# PA4675, Ferric aerobactin receptor in Pseudomonas aeruginosa

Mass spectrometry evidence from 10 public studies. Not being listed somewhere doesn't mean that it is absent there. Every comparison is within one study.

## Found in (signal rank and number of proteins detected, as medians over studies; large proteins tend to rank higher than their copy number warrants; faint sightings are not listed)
  cultured cells (Pseudomonas aeruginosa with Pseudomonas phage WCHPA-P1)	#800 of 3400 (1 study)
  intracellular in epithelial cells (Pseudomonas aeruginosa with Homo sapiens)	#900 of 4200 (1 study)
  cultured cells (Pseudomonas aeruginosa with Pseudomonas phage phiKZ)	#830 of 3300 (1 study)
  cultured cells	#940 of 3100 (8 studies, middle half 660 to 1300)

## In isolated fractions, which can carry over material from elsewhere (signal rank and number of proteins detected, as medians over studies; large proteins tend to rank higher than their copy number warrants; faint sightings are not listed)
  cultured cells, membranes	#15 of 430 (1 study)
  cultured cells, extracellular vesicles	#53 of 1200 (1 study)

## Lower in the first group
  Pseudomonas aeruginosa clinical isolate LESlike1 grown in cation-adjusted Mueller-Hinton broth; tobramycin (2 h) vs untreated 2 h control: 1.6x (n=4)
  Pseudomonas aeruginosa clinical isolate LESlike1 grown in cation-adjusted Mueller-Hinton broth; hydrogen peroxide (2 h) vs untreated 2 h control: 2.5x (n=4)